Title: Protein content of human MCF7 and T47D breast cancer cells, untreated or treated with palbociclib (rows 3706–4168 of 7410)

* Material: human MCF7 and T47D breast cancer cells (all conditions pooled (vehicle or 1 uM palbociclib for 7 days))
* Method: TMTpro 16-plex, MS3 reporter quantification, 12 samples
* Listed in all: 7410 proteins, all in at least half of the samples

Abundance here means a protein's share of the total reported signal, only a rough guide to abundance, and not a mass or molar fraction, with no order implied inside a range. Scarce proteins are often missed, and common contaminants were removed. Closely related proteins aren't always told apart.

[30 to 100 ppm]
* AAK1, AP2-associated protein kinase 1 [Q2M2I8]
* AASDHPPT, L-aminoadipate-semialdehyde dehydrogenase-phosphopantetheinyl transferase [Q9NRN7]
* ABCA3, Phospholipid-transporting ATPase ABCA3 [Q99758]
* ABLIM1, Actin-binding LIM protein 1 [O14639]
* ACAD10, Acyl-CoA dehydrogenase family member 10 [Q6JQN1]
* ACBD7, Acyl-CoA-binding domain-containing protein 7 [Q8N6N7]
* ACOT13, Acyl-coenzyme A thioesterase 13 [Q9NPJ3]
* ACTBL2, Beta-actin-like protein 2 [Q562R1]
* ACTMAP, Actin maturation protease [Q5BKX5]
* ADD3, Gamma-adducin [Q9UEY8]
* AKTIP, AKT-interacting protein [Q9H8T0]
* ALG5, Dolichyl-phosphate beta-glucosyltransferase [Q9Y673]
* ANKRD52, Serine/threonine-protein phosphatase 6 regulatory ankyrin repeat subunit C [Q8NB46]
* AP4B1, AP-4 complex subunit beta-1 [Q9Y6B7]
* AP4S1, AP-4 complex subunit sigma-1 [Q9Y587]
* APOD, Apolipoprotein D [P05090]
* APPBP2, Amyloid protein-binding protein 2 [Q92624]
* ARFIP2, Arfaptin-2 [P53365]
* ARHGEF10L, Rho guanine nucleotide exchange factor 10-like protein [Q9HCE6]
* ARHGEF17, Rho guanine nucleotide exchange factor 17 [Q96PE2]
* ARK2N, Protein ARK2N [Q96B23]
* ARL2, ADP-ribosylation factor-like protein 2 [P36404]
* ASB6, Ankyrin repeat and SOCS box protein 6 [Q9NWX5]
* ASF1A, Histone chaperone ASF1A [Q9Y294]
* ATE1, Arginyl-tRNA--protein transferase 1 [O95260]
* ATF7IP, Activating transcription factor 7-interacting protein 1 [Q6VMQ6]
* ATG101, Autophagy-related protein 101 [Q9BSB4]
* ATL2, Atlastin-2 [Q8NHH9]
* ATP11C, Phospholipid-transporting ATPase IG [Q8NB49]
* ATP23, Mitochondrial inner membrane protease ATP23 homolog [Q9Y6H3]
* ATP5F1D, ATP synthase F(1) complex subunit delta, mitochondrial [P30049]
* ATP8B1, Phospholipid-transporting ATPase IC [O43520]
* ATXN3, Ataxin-3 [P54252]
* AVL9, Late secretory pathway protein AVL9 homolog [Q8NBF6]
* B3GAT3, Galactosylgalactosylxylosylprotein 3-beta-glucuronosyltransferase 3 [O94766]
* BABAM1, BRISC and BRCA1-A complex member 1 [Q9NWV8]
* BCKDK, Branched-chain alpha-ketoacid dehydrogenase kinase [O14874]
* BDH1, D-beta-hydroxybutyrate dehydrogenase, mitochondrial [Q02338]
* BECN1, Beclin-1 [Q14457]
* BLTP3A, Bridge-like lipid transfer protein family member 3A [Q6BDS2]
* BLTP3B, Bridge-like lipid transfer protein family member 3B [A0JNW5]
* BRCC3, Lys-63-specific deubiquitinase BRCC36 [P46736]
* BRI3BP, BRI3-binding protein [Q8WY22]
* BSDC1, BSD domain-containing protein 1 [Q9NW68]
* C17orf75, Protein Njmu-R1 [Q9HAS0]
* C8orf33, UPF0488 protein C8orf33 [Q9H7E9]
* C8orf82, UPF0598 protein C8orf82 [Q6P1X6]
* CAMK2D, Calcium/calmodulin-dependent protein kinase type II subunit delta [Q13557]
* CARNMT1, Carnosine N-methyltransferase [Q8N4J0]
* CASKIN2, Caskin-2 [Q8WXE0]
* CASP2, Caspase-2 [P42575]
* CBX8, Chromobox protein homolog 8 [Q9HC52]
* CCDC91, Coiled-coil domain-containing protein 91 [Q7Z6B0]
* CCNH, Cyclin-H [P51946]
* CDC40, Pre-mRNA-processing factor 17 [O60508]
* CDK10, Cyclin-dependent kinase 10 [Q15131]
* CEP350, Centrosome-associated protein 350 [Q5VT06]
* CHCHD2, Coiled-coil-helix-coiled-coil-helix domain-containing protein 2 [Q9Y6H1]
* CHEK2, Serine/threonine-protein kinase Chk2 [O96017]
* CHML, Rab proteins geranylgeranyltransferase component A 2 [P26374]
* CHTOP, Chromatin target of PRMT1 protein [Q9Y3Y2]
* CKB, Creatine kinase B-type [P12277]
* CNNM3, Metal transporter CNNM3 [Q8NE01]
* CNOT4, CCR4-NOT transcription complex subunit 4 [O95628]
* COA3, Cytochrome c oxidase assembly factor 3 homolog, mitochondrial [Q9Y2R0]
* COA4, Cytochrome c oxidase assembly factor 4 homolog, mitochondrial [Q9NYJ1]
* COA6, Cytochrome c oxidase assembly factor 6 homolog [Q5JTJ3]
* COPS7B, COP9 signalosome complex subunit 7b [Q9H9Q2]
* COQ8B, Atypical kinase COQ8B, mitochondrial [Q96D53]
* COX17, Cytochrome c oxidase copper chaperone [Q14061]
* CPOX, Oxygen-dependent coproporphyrinogen-III oxidase, mitochondrial [P36551]
* CPSF4, Cleavage and polyadenylation specificity factor subunit 4 [O95639]
* CRELD2, Protein disulfide isomerase CRELD2 [Q6UXH1]
* CRTC2, CREB-regulated transcription coactivator 2 [Q53ET0]
* CTBP2, C-terminal-binding protein 2 [P56545]
* CTSH, Pro-cathepsin H [P09668]
* CTSL, Procathepsin L [P07711]
* CTTNBP2NL, CTTNBP2 N-terminal-like protein [Q9P2B4]
* CUL7, Cullin-7 [Q14999]
* CUTA, Protein CutA [O60888]
* DCK, Deoxycytidine kinase [P27707]
* DCP1A, mRNA-decapping enzyme 1A [Q9NPI6]
* DCTN6, Dynactin subunit 6 [O00399]
* DDB2, DNA damage-binding protein 2 [Q92466]
* DDX19B, ATP-dependent RNA helicase DDX19B [Q9UMR2]
* DDX28, Probable ATP-dependent RNA helicase DDX28 [Q9NUL7]
* DDX49, Probable ATP-dependent RNA helicase DDX49 [Q9Y6V7]
* DECR2, Peroxisomal 2,4-dienoyl-CoA reductase [(3E)-enoyl-CoA-producing] [Q9NUI1]
* DERL1, Derlin-1 [Q9BUN8]
* DHRS11, Dehydrogenase/reductase SDR family member 11 [Q6UWP2]
* DHRS2, Dehydrogenase/reductase SDR family member 2, mitochondrial [Q13268]
* DHX37, Probable ATP-dependent RNA helicase DHX37 [Q8IY37]
* DHX57, Putative ATP-dependent RNA helicase DHX57 [Q6P158]
* DMXL2, DmX-like protein 2 [Q8TDJ6]
* DNAH10, Dynein axonemal heavy chain 10 [Q8IVF4]
* DNAJB2, DnaJ homolog subfamily B member 2 [P25686]
* DNASE2, Deoxyribonuclease-2-alpha [O00115]
* DNMBP, Dynamin-binding protein [Q6XZF7]
* DOCK5, Dedicator of cytokinesis protein 5 [Q9H7D0]
* DR1, Protein Dr1 [Q01658]
* DSCC1, Sister chromatid cohesion protein DCC1 [Q9BVC3]
* DUSP3, Dual specificity protein phosphatase 3 [P51452]
* DYNC2H1, Cytoplasmic dynein 2 heavy chain 1 [Q8NCM8]
* E2F4, Transcription factor E2F4 [Q16254]
* EDEM3, ER degradation-enhancing alpha-mannosidase-like protein 3 [Q9BZQ6]
* EED, Polycomb protein EED [O75530]
* EHBP1L1, EH domain-binding protein 1-like protein 1 [Q8N3D4]
* EIF1AD, Probable RNA-binding protein EIF1AD [Q8N9N8]
* EIF4E2, Eukaryotic translation initiation factor 4E type 2 [O60573]
* EMC7, Endoplasmic reticulum membrane protein complex subunit 7 [Q9NPA0]
* EPHX2, Bifunctional epoxide hydrolase 2 [P34913]
* ERCC5, DNA excision repair protein ERCC-5 [P28715]
* ERI1, 3'-5' exoribonuclease 1 [Q8IV48]
* EXOSC1, Exosome complex component CSL4 [Q9Y3B2]
* EXOSC6, Exosome complex component MTR3 [Q5RKV6]
* FABP5, Fatty acid-binding protein 5 [Q01469]
* FAM107B, Protein FAM107B [Q9H098]
* FAM20B, Glycosaminoglycan xylosylkinase [O75063]
* FAM32A, Protein FAM32A [Q9Y421]
* FARP2, FERM, ARHGEF and pleckstrin domain-containing protein 2 [O94887]
* FAS, Tumor necrosis factor receptor superfamily member 6 [P25445]
* FASTKD5, FAST kinase domain-containing protein 5, mitochondrial [Q7L8L6]
* FBXO7, F-box only protein 7 [Q9Y3I1]
* FCHO2, F-BAR domain only protein 2 [Q0JRZ9]
* FGD4, FYVE, RhoGEF and PH domain-containing protein 4 [Q96M96]
* FLNC, Filamin-C [Q14315]
* FN3KRP, Ketosamine-3-kinase [Q9HA64]
* FOXP4, Forkhead box protein P4 [Q8IVH2]
* FPGS, Folylpolyglutamate synthase, mitochondrial [Q05932]
* GALNT1, Polypeptide N-acetylgalactosaminyltransferase 1 [Q10472]
* GAR1, H/ACA ribonucleoprotein complex subunit 1 [Q9NY12]
* GATA3, Trans-acting T-cell-specific transcription factor GATA-3 [P23771]
* GCLM, Glutamate--cysteine ligase regulatory subunit [P48507]
* GDE1, Glycerophosphodiester phosphodiesterase 1 [Q9NZC3]
* GINS2, DNA replication complex GINS protein PSF2 [Q9Y248]
* GLRX5, Glutaredoxin-related protein 5, mitochondrial [Q86SX6]
* GLUD2, Glutamate dehydrogenase 2, mitochondrial [P49448]
* GM2A, Ganglioside GM2 activator [P17900]
* GNA11, Guanine nucleotide-binding protein subunit alpha-11 [P29992]
* GPR89B, Golgi pH regulator B [P0CG08]
* GPRIN1, G protein-regulated inducer of neurite outgrowth 1 [Q7Z2K8]
* GSK3A, Glycogen synthase kinase-3 alpha [P49840]
* GSKIP, GSK3B-interacting protein [Q9P0R6]
* GTF2H4, General transcription factor IIH subunit 4 [Q92759]
* GUF1, Translation factor GUF1, mitochondrial [Q8N442]
* H2AC21, Histone H2A type 2-B [Q8IUE6]
* H6PD, GDH/6PGL endoplasmic bifunctional protein [O95479]
* HAX1, HCLS1-associated protein X-1 [O00165]
* HDHD5, Haloacid dehalogenase-like hydrolase domain-containing 5 [Q9BXW7]
* HERC1, Probable E3 ubiquitin-protein ligase HERC1 [Q15751]
* HIKESHI, Protein Hikeshi [Q53FT3]
* HINT2, Adenosine 5'-monophosphoramidase HINT2 [Q9BX68]
* HIRA, Protein HIRA [P54198]
* HLA-C, HLA class I histocompatibility antigen, C alpha chain [P10321]
* HLA-E, HLA class I histocompatibility antigen, alpha chain E [P13747]
* HMCES, Abasic site processing protein HMCES [Q96FZ2]
* HMGCS2, Hydroxymethylglutaryl-CoA synthase, mitochondrial [P54868]
* HMGN5, High mobility group nucleosome-binding domain-containing protein 5 [P82970]
* HSCB, Iron-sulfur cluster co-chaperone protein HscB [Q8IWL3]
* HSPA13, Heat shock 70 kDa protein 13 [P48723]
* HSPBP1, Hsp70-binding protein 1 [Q9NZL4]
* IDUA, Alpha-L-iduronidase [P35475]
* IFT27, Intraflagellar transport protein 27 homolog [Q9BW83]
* IFT81, Intraflagellar transport protein 81 homolog [Q8WYA0]
* IGFBP2, Insulin-like growth factor-binding protein 2 [P18065]
* INTS10, Integrator complex subunit 10 [Q9NVR2]
* INTS11, Integrator complex subunit 11 [Q5TA45]
* INTS12, Integrator complex subunit 12 [Q96CB8]
* INTS5, Integrator complex subunit 5 [Q6P9B9]
* IRAK1, Interleukin-1 receptor-associated kinase 1 [P51617]
* IRF3, Interferon regulatory factor 3 [Q14653]
* ISCA2, Iron-sulfur cluster assembly 2 homolog, mitochondrial [Q86U28]
* IVNS1ABP, Influenza virus NS1A-binding protein [Q9Y6Y0]
* JAGN1, Protein jagunal homolog 1 [Q8N5M9]
* JUNB, Transcription factor JunB [P17275]
* KCTD3, BTB/POZ domain-containing protein KCTD3 [Q9Y597]
* KDM6A, Lysine-specific demethylase 6A [O15550]
* KEAP1, Kelch-like ECH-associated protein 1 [Q14145]
* KHNYN, Protein KHNYN [O15037]
* KIAA1671, Uncharacterized protein KIAA1671 [Q9BY89]
* KIAA2013, Uncharacterized protein KIAA2013 [Q8IYS2]
* KIF20A, Kinesin-like protein KIF20A [O95235]
* KLC3, Kinesin light chain 3 [Q6P597]
* KLHDC4, Kelch domain-containing protein 4 [Q8TBB5]
* KMT2D, Histone-lysine N-methyltransferase 2D [O14686]
* LAMA5, Laminin subunit alpha-5 [O15230]
* LDHD, Probable D-lactate dehydrogenase, mitochondrial [Q86WU2]
* LLGL1, Lethal(2) giant larvae protein homolog 1 [Q15334]
* LMAN2L, VIP36-like protein [Q9H0V9]
* LMF2, Lipase maturation factor 2 [Q9BU23]
* LRRC1, Leucine-rich repeat-containing protein 1 [Q9BTT6]
* LRRC58, Leucine-rich repeat-containing protein 58 [Q96CX6]
* LTV1, Protein LTV1 homolog [Q96GA3]
* LYRM4, LYR motif-containing protein 4 [Q9HD34]
* LZIC, Protein LZIC [Q8WZA0]
* MAD2L1, Mitotic spindle assembly checkpoint protein MAD2A [Q13257]
* MAGI1, Membrane-associated guanylate kinase, WW and PDZ domain-containing protein 1 [Q96QZ7]
* MAN2B2, Epididymis-specific alpha-mannosidase [Q9Y2E5]
* MAP2K3, Dual specificity mitogen-activated protein kinase kinase 3 [P46734]
* MAP2K6, Dual specificity mitogen-activated protein kinase kinase 6 [P52564]
* MAP3K7, Mitogen-activated protein kinase kinase kinase 7 [O43318]
* MBD1, Methyl-CpG-binding domain protein 1 [Q9UIS9]
* MBD2, Methyl-CpG-binding domain protein 2 [Q9UBB5]
* MDP1, Magnesium-dependent phosphatase 1 [Q86V88]
* MED4, Mediator of RNA polymerase II transcription subunit 4 [Q9NPJ6]
* MEMO1, Protein MEMO1 [Q9Y316]
* METTL1, tRNA (guanine-N(7)-)-methyltransferase [Q9UBP6]
* METTL17, Ribosome assembly protein METTL17, mitochondrial [Q9H7H0]
* MGST3, Glutathione S-transferase 3, mitochondrial [O14880]
* MINK1, Misshapen-like kinase 1 [Q8N4C8]
* MKLN1, Muskelin [Q9UL63]
* MMGT1, ER membrane protein complex subunit 5 [Q8N4V1]
* MNAT1, CDK-activating kinase assembly factor MAT1 [P51948]
* MOB2, MOB kinase activator 2 [Q70IA6]
* MRPL35, Large ribosomal subunit protein bL35m [Q9NZE8]
* MRPL43, Large ribosomal subunit protein mL43 [Q8N983]
* MRPL53, Large ribosomal subunit protein mL53 [Q96EL3]
* MRPL55, Large ribosomal subunit protein mL55 [Q7Z7F7]
* MRPL9, Large ribosomal subunit protein bL9m [Q9BYD2]
* MRPS16, Small ribosomal subunit protein bS16m [Q9Y3D3]
* MRPS28, Small ribosomal subunit protein bS1m [Q9Y2Q9]
* MRRF, Ribosome-recycling factor, mitochondrial [Q96E11]
* MTAP, S-methyl-5'-thioadenosine phosphorylase [Q13126]
* MTMR14, Phosphatidylinositol-3,5-bisphosphate 3-phosphatase MTMR14 [Q8NCE2]
* MTX2, Metaxin-2 [O75431]
* MUL1, Mitochondrial ubiquitin ligase activator of NFKB 1 [Q969V5]
* MYBL2, Myb-related protein B [P10244]
* MYCBP2, E3 ubiquitin-protein ligase MYCBP2 [O75592]
* MYDGF, Myeloid-derived growth factor [Q969H8]
* NADK2, NAD kinase 2, mitochondrial [Q4G0N4]
* NCBP3, Nuclear cap-binding protein subunit 3 [Q53F19]
* NCEH1, Neutral cholesterol ester hydrolase 1 [Q6PIU2]
* NCOR1, Nuclear receptor corepressor 1 [O75376]
* NCSTN, Nicastrin [Q92542]
* NDC1, Nucleoporin NDC1 [Q9BTX1]
* NDE1, Nuclear distribution protein nudE homolog 1 [Q9NXR1]
* NDUFAF6, NADH dehydrogenase (ubiquinone) complex I, assembly factor 6 [Q330K2]
* NDUFB1, NADH dehydrogenase [ubiquinone] 1 beta subcomplex subunit 1 [O75438]
* NDUFB10, NADH dehydrogenase [ubiquinone] 1 beta subcomplex subunit 10 [O96000]
* NDUFC2, NADH dehydrogenase [ubiquinone] 1 subunit C2 [O95298]
* NECTIN4, Nectin-4 [Q96NY8]
* NEDD1, Protein NEDD1 [Q8NHV4]
* NEK7, Serine/threonine-protein kinase Nek7 [Q8TDX7]
* NF2, Merlin [P35240]
* NFYC, Nuclear transcription factor Y subunit gamma [Q13952]
* NIBAN1, Protein Niban 1 [Q9BZQ8]
* NKTR, NK-tumor recognition protein [P30414]
* NOB1, RNA-binding protein NOB1 [Q9ULX3]
* NOM1, Nucleolar MIF4G domain-containing protein 1 [Q5C9Z4]
* NOTCH2, Neurogenic locus notch homolog protein 2 [Q04721]
* NOTCH3, Neurogenic locus notch homolog protein 3 [Q9UM47]
* NPM3, Nucleoplasmin-3 [O75607]
* NPTN, Neuroplastin [Q9Y639]
* NRAS, GTPase NRas [P01111]
* NRDE2, Nuclear exosome regulator NRDE2 [Q9H7Z3]
* NSMCE2, E3 SUMO-protein ligase NSE2 [Q96MF7]
* NT5DC3, 5'-nucleotidase domain-containing protein 3 [Q86UY8]
* NUDT3, Diphosphoinositol polyphosphate phosphohydrolase 1 [O95989]
* NUP35, Nucleoporin NUP35 [Q8NFH5]
* NUP58, Nucleoporin p58/p45 [Q9BVL2]
* OARD1, ADP-ribose glycohydrolase OARD1 [Q9Y530]
* OSBPL11, Oxysterol-binding protein-related protein 11 [Q9BXB4]
* OSBPL2, Oxysterol-binding protein-related protein 2 [Q9H1P3]
* OSGEP, tRNA N6-adenosine threonylcarbamoyltransferase [Q9NPF4]
* OTUD4, OTU domain-containing protein 4 [Q01804]
* OXSM, 3-oxoacyl-[acyl-carrier-protein] synthase, mitochondrial [Q9NWU1]
* PAK1, Serine/threonine-protein kinase PAK 1 [Q13153]
* PCIF1, mRNA (2'-O-methyladenosine-N(6)-)-methyltransferase [Q9H4Z3]
* PCP4, Calmodulin regulator protein PCP4 [P48539]
* PCSK1N, ProSAAS [Q9UHG2]
* PDCD6, Programmed cell death protein 6 [O75340]
* PDCL, Phosducin-like protein [Q13371]
* PDZD11, PDZ domain-containing protein 11 [Q5EBL8]
* PEX13, Peroxisomal membrane protein PEX13 [Q92968]
* PEX2, Peroxisome biogenesis factor 2 [P28328]
* PEX5, Peroxisomal targeting signal 1 receptor [P50542]
* PHF23, PHD finger protein 23 [Q9BUL5]
* PHF8, Histone lysine demethylase PHF8 [Q9UPP1]
* PHKA2, Phosphorylase b kinase regulatory subunit alpha, liver isoform [P46019]
* PHYH, Phytanoyl-CoA dioxygenase, peroxisomal [O14832]
* PIGT, GPI-anchor transamidase component PIGT [Q969N2]
* PIH1D1, PIH1 domain-containing protein 1 [Q9NWS0]
* PIR, Pirin [O00625]
* PLA2G15, Lysosomal phospholipase A and acyltransferase [Q8NCC3]
* PLSCR1, Phospholipid scramblase 1 [O15162]
* PMS2, Mismatch repair endonuclease PMS2 [P54278]
* PNKP, Bifunctional polynucleotide phosphatase/kinase [Q96T60]
* PNMA1, Paraneoplastic antigen Ma1 [Q8ND90]
* PNPLA8, Calcium-independent phospholipase A2-gamma [Q9NP80]
* POLB, DNA polymerase beta [P06746]
* POLE4, DNA polymerase epsilon subunit 4 [Q9NR33]
* POLG, DNA polymerase subunit gamma-1 [P54098]
* POLR1B, DNA-directed RNA polymerase I subunit RPA2 [Q9H9Y6]
* POLR1C, DNA-directed RNA polymerases I and III subunit RPAC1 [O15160]
* POLR2C, DNA-directed RNA polymerase II subunit RPB3 [P19387]
* POP4, Ribonuclease P protein subunit p29 [O95707]
* PPM1B, Protein phosphatase 1B [O75688]
* PPP1R37, Protein phosphatase 1 regulatory subunit 37 [O75864]
* PPP1R3D, Protein phosphatase 1 regulatory subunit 3D [O95685]
* PPP6R2, Serine/threonine-protein phosphatase 6 regulatory subunit 2 [O75170]
* PQBP1, Polyglutamine-binding protein 1 [O60828]
* PRC1, Protein regulator of cytokinesis 1 [O43663]
* PRIM1, DNA primase small subunit [P49642]
* PRMT6, Protein arginine N-methyltransferase 6 [Q96LA8]
* PTS, 6-pyruvoyl tetrahydrobiopterin synthase [Q03393]
* QTRT2, Queuine tRNA-ribosyltransferase accessory subunit 2 [Q9H974]
* RAB11A, Ras-related protein Rab-11A [P62491]
* RAB30, Ras-related protein Rab-30 [Q15771]
* RAB32, Ras-related protein Rab-32 [Q13637]
* RAB33B, Ras-related protein Rab-33B [Q9H082]
* RAB5IF, GEL complex subunit OPTI [Q9BUV8]
* RABGGTB, Geranylgeranyl transferase type-2 subunit beta [P53611]
* RAP1A, Ras-related protein Rap-1A [P62834]
* RAPGEF6, Rap guanine nucleotide exchange factor 6 [Q8TEU7]
* RASA2, Ras GTPase-activating protein 2 [Q15283]
* RBBP9, Serine hydrolase RBBP9 [O75884]
* RBM42, RNA-binding protein 42 [Q9BTD8]
* RBM6, RNA-binding protein 6 [P78332]
* RCOR3, REST corepressor 3 [Q9P2K3]
* RECQL5, ATP-dependent DNA helicase Q5 [O94762]
* REPIN1, DNA-binding protein REPIN1 [Q9BWE0]
* RICTOR, Rapamycin-insensitive companion of mTOR [Q6R327]
* RILPL1, RILP-like protein 1 [Q5EBL4]
* RIPOR1, Rho family-interacting cell polarization regulator 1 [Q6ZS17]
* RMC1, Regulator of MON1-CCZ1 complex [Q96DM3]
* RNF31, E3 ubiquitin-protein ligase RNF31 [Q96EP0]
* RNGTT, mRNA-capping enzyme [O60942]
* RPA2, Replication protein A 32 kDa subunit [P15927]
* RPAP1, RNA polymerase II-associated protein 1 [Q9BWH6]
* RPP38, Ribonuclease P protein subunit p38 [P78345]
* RPS19BP1, Active regulator of SIRT1 [Q86WX3]
* RPS27, Small ribosomal subunit protein eS27 [P42677]
* RRAS2, Ras-related protein R-Ras2 [P62070]
* RRM2B, Ribonucleoside-diphosphate reductase subunit M2 B [Q7LG56]
* RRP36, Ribosomal RNA processing protein 36 homolog [Q96EU6]
* RRP9, U3 small nucleolar RNA-interacting protein 2 [O43818]
* RSBN1L, Lysine-specific demethylase RSBN1L [Q6PCB5]
* RUNDC1, RUN domain-containing protein 1 [Q96C34]
* RXRA, Retinoic acid receptor RXR-alpha [P19793]
* SAMD1, Sterile alpha motif domain-containing protein 1 [Q6SPF0]
* SAP130, Histone deacetylase complex subunit SAP130 [Q9H0E3]
* SCAMP2, Secretory carrier-associated membrane protein 2 [O15127]
* SCAMP4, Secretory carrier-associated membrane protein 4 [Q969E2]
* SCIN, Scinderin [Q9Y6U3]
* SCRN3, Secernin-3 [Q0VDG4]
* SDC2, Syndecan-2 [P34741]
* SDC4, Syndecan-4 [P31431]
* SEC14L2, SEC14-like protein 2 [O76054]
* SEMA4C, Semaphorin-4C [Q9C0C4]
* SEPTIN6, Septin-6 [Q14141]
* SERF2, Small EDRK-rich factor 2 [P84101]
* SERPINA6, Corticosteroid-binding globulin [P08185]
* SERPINB5, Serpin B5 [P36952]
* SESN2, Sestrin-2 [P58004]
* SETD1A, Histone-lysine N-methyltransferase SETD1A [O15047]
* SEZ6L2, Seizure 6-like protein 2 [Q6UXD5]
* SFT2D3, Vesicle transport protein SFT2C [Q587I9]
* SHPK, Sedoheptulokinase [Q9UHJ6]
* SHROOM3, Protein Shroom3 [Q8TF72]
* SIL1, Nucleotide exchange factor SIL1 [Q9H173]
* SIRT1, NAD-dependent protein deacetylase sirtuin-1 [Q96EB6]
* SLBP, Histone RNA hairpin-binding protein [Q14493]
* SLC19A1, Reduced folate transporter [P41440]
* SLC25A12, Electrogenic aspartate/glutamate antiporter SLC25A12, mitochondrial [O75746]
* SLC29A1, Equilibrative nucleoside transporter 1 [Q99808]
* SLC2A10, Solute carrier family 2, facilitated glucose transporter member 10 [O95528]
* SLC30A1, Proton-coupled zinc antiporter SLC30A1 [Q9Y6M5]
* SLC30A5, Proton-coupled zinc antiporter SLC30A5 [Q8TAD4]
* SLC33A1, Acetyl-coenzyme A transporter 1 [O00400]
* SLC35A1, CMP-sialic acid transporter [P78382]
* SLC39A7, Zinc transporter SLC39A7 [Q92504]
* SMARCAD1, SWI/SNF-related matrix-associated actin-dependent regulator of chromatin subfamily A containing DEAD/H box 1 [Q9H4L7]
* SMG9, Nonsense-mediated mRNA decay factor SMG9 [Q9H0W8]
* SMYD5, Protein-lysine N-trimethyltransferase SMYD5 [Q6GMV2]
* SNRPD1, Small nuclear ribonucleoprotein Sm D1 [P62314]
* SNX18, Sorting nexin-18 [Q96RF0]
* SNX30, Sorting nexin-30 [Q5VWJ9]
* SP3, Transcription factor Sp3 [Q02447]
* SPAG7, Sperm-associated antigen 7 [O75391]
* SPC24, Kinetochore protein Spc24 [Q8NBT2]
* SPG7, Mitochondrial inner membrane m-AAA protease component paraplegin [Q9UQ90]
* SPICE1, Spindle and centriole-associated protein 1 [Q8N0Z3]
* SPTY2D1, Protein SPT2 homolog [Q68D10]
* SRP19, Signal recognition particle 19 kDa protein [P09132]
* SRSF10, Serine/arginine-rich splicing factor 10 [O75494]
* SSNA1, Microtubule nucleation factor SSNA1 [O43805]
* STAP2, Signal-transducing adaptor protein 2 [Q9UGK3]
* STIM1, Stromal interaction molecule 1 [Q13586]
* STK24, Serine/threonine-protein kinase 24 [Q9Y6E0]
* SUDS3, Sin3 histone deacetylase corepressor complex component SDS3 [Q9H7L9]
* SULT1A1, Sulfotransferase 1A1 [P50225]
* SUMO4, Small ubiquitin-related modifier 4 [Q6EEV6]
* SUN2, SUN domain-containing protein 2 [Q9UH99]
* TAB1, TGF-beta-activated kinase 1 and MAP3K7-binding protein 1 [Q15750]
* TAF10, Transcription initiation factor TFIID subunit 10 [Q12962]
* TAPBP, Tapasin [O15533]
* TBC1D24, TBC1 domain family member 24 [Q9ULP9]
* TBC1D30, TBC1 domain family member 30 [Q9Y2I9]
* TBC1D9, TBC1 domain family member 9 [Q6ZT07]
* TBCEL, Tubulin-specific chaperone cofactor E-like protein [Q5QJ74]
* TDP1, Tyrosyl-DNA phosphodiesterase 1 [Q9NUW8]
* TGFBRAP1, Transforming growth factor-beta receptor-associated protein 1 [Q8WUH2]
* TIGAR, Fructose-2,6-bisphosphatase TIGAR [Q9NQ88]
* TLK2, Serine/threonine-protein kinase tousled-like 2 [Q86UE8]
* TMCO1, Calcium load-activated calcium channel [Q9UM00]
* TMEM131, Transmembrane protein 131 [Q92545]
* TMEM134, Transmembrane protein 134 [Q9H6X4]
* TMEM165, Putative divalent cation/proton antiporter TMEM165 [Q9HC07]
* TMEM223, Transmembrane protein 223 [A0PJW6]
* TMT1A, Thiol S-methyltransferase TMT1A [Q9H8H3]
* TMT1B, Thiol S-methyltransferase TMT1B [Q6UX53]
* TNS3, Tensin-3 [Q68CZ2]
* TOPBP1, DNA topoisomerase 2-binding protein 1 [Q92547]
* TOR1B, Torsin-1B [O14657]
* TRIM21, E3 ubiquitin-protein ligase TRIM21 [P19474]
* TRIM3, Tripartite motif-containing protein 3 [O75382]
* TRIM32, E3 ubiquitin-protein ligase TRIM32 [Q13049]
* TRIM4, E3 ubiquitin-protein ligase TRIM4 [Q9C037]
* TRIO, Triple functional domain protein [O75962]
* TRMT2A, tRNA (uracil-5-)-methyltransferase homolog A [Q8IZ69]
* TSC22D1, TSC22 domain family protein 1 [Q15714]
* TSEN34, tRNA-splicing endonuclease subunit Sen34 [Q9BSV6]
* TTI1, TELO2-interacting protein 1 homolog [O43156]
* TTK, Dual specificity protein kinase TTK [P33981]
* TUBA1A, Tubulin alpha-1A chain [Q71U36]
* TUBB2A, Tubulin beta-2A chain [Q13885]
* TVP23C, Golgi apparatus membrane protein TVP23 homolog C [Q96ET8]
* TXN2, Thioredoxin, mitochondrial [Q99757]
* UBE2G1, Ubiquitin-conjugating enzyme E2 G1 [P62253]
* UBE2S, Ubiquitin-conjugating enzyme E2 S [Q16763]
* UBL4A, Ubiquitin-like protein 4A [P11441]
* UBQLN1, Ubiquilin-1 [Q9UMX0]
* UBXN6, UBX domain-containing protein 6 [Q9BZV1]
* UCHL3, Ubiquitin carboxyl-terminal hydrolase isozyme L3 [P15374]
* UFM1, Ubiquitin-fold modifier 1 [P61960]
* UNG, Uracil-DNA glycosylase [P13051]
* UPF3B, Regulator of nonsense transcripts 3B [Q9BZI7]
* UQCC1, Ubiquinol-cytochrome c reductase complex assembly factor 1 [Q9NVA1]
* USP16, Ubiquitin carboxyl-terminal hydrolase 16 [Q9Y5T5]
* UTP3, Something about silencing protein 10 [Q9NQZ2]
* VARS2, Valine--tRNA ligase, mitochondrial [Q5ST30]
* VKORC1, Vitamin K epoxide reductase complex subunit 1 [Q9BQB6]
* VPS52, Vacuolar protein sorting-associated protein 52 homolog [Q8N1B4]
* WAC, WW domain-containing adapter protein with coiled-coil [Q9BTA9]
* WASHC2A, WASH complex subunit 2A [Q641Q2]
* WASHC3, WASH complex subunit 3 [Q9Y3C0]
* WDR55, WD repeat-containing protein 55 [Q9H6Y2]
* WDR74, WD repeat-containing protein 74 [Q6RFH5]
* XYLT2, Xylosyltransferase 2 [Q9H1B5]
* YAP1, Transcriptional coactivator YAP1 [P46937]
* YEATS4, YEATS domain-containing protein 4 [O95619]
* ZBTB7A, Zinc finger and BTB domain-containing protein 7A [O95365]
* ZC3H13, Zinc finger CCCH domain-containing protein 13 [Q5T200]
* ZC3HAV1L, Zinc finger CCCH-type antiviral protein 1-like [Q96H79]
* ZFAND6, AN1-type zinc finger protein 6 [Q6FIF0]
* ZFYVE19, Abscission/NoCut checkpoint regulator [Q96K21]
* ZFYVE21, Zinc finger FYVE domain-containing protein 21 [Q9BQ24]
* ZMIZ1, Zinc finger MIZ domain-containing protein 1 [Q9ULJ6]
* ZMYM4, Zinc finger MYM-type protein 4 [Q5VZL5]
* ZNF24, Zinc finger protein 24 [P17028]
* ZNF318, Zinc finger protein 318 [Q5VUA4]
* ZNF326, DBIRD complex subunit ZNF326 [Q5BKZ1]
* ZNF787, Zinc finger protein 787 [Q6DD87]